## LysM and putative peptidoglycan-binding domain-containing protein 2 (lysmd2) in Danio rerio

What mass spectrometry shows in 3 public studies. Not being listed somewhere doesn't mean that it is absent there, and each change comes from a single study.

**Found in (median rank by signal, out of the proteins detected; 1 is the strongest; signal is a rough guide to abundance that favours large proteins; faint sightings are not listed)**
• brain  #360 of 800 (1 study)
• retina  #840 of 1300 (1 study)
• PAC2 cells  #3800 of 6400 (1 study)